Pseudomonas aeruginosa PA4441 – Z-ring associated protein G

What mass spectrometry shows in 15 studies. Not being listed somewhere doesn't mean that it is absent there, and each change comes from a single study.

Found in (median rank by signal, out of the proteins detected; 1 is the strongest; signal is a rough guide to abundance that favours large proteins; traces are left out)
• cultured cells: rank 270 of 2800 (9 studies, middle half 220 to 660)
• intracellular in epithelial cells (Pseudomonas aeruginosa with Homo sapiens): rank 740 of 4200 (1 study)
• cultured cells (Pseudomonas aeruginosa with Pseudomonas phage phiKZ): rank 870 of 3000 (2 studies, 380 to 1400)
• cultured cells (Pseudomonas aeruginosa with Pseudomonas phage WCHPA-P1): rank 1400 of 3400 (1 study)

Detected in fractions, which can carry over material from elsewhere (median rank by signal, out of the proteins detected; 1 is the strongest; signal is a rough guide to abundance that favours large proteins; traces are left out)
• cultured cells, soluble fraction: rank 280 of 2200 (1 study)
• cultured cells, extracellular vesicles: rank 290 of 1500 (2 studies, 130 to 460)

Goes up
• carbenicillin (4 h) vs untreated 4 h control — Pseudomonas aeruginosa clinical isolate LESB58 grown in cation-adjusted Mueller-Hinton broth — 2-fold (n=4)

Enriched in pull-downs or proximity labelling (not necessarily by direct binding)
• heme probe IW39 vs DMSO, cells grown in minimal medium — probe-labelled, biotin-enriched proteins from Pseudomonas aeruginosa PAO1 cells — 2.5-fold (n=4)
• heme probe IW02 vs DMSO — probe-labelled, biotin-enriched proteins from Pseudomonas aeruginosa PAO1 cells — 2.6-fold (n=4)